**A0A0D9R4P8 Cyclin-dependent kinases regulatory subunit in Chlorocebus sabaeus**

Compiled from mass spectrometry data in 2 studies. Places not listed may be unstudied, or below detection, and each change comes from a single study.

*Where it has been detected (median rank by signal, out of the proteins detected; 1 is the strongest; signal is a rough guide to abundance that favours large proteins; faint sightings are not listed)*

- Vero E6 cells: no. 2500 of 6100 (1 study)
- Vero E6 cells (Chlorocebus sabaeus with Severe acute respiratory syndrome coronavirus 2): no. 3500 of 6100 (1 study)
- COS-7 cells: no. 4500 of 7900 (1 study)

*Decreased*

- SARS-CoV-2 infection (24 h) vs mock — Vero E6 African green monkey kidney cells — 1.5-fold (n=3)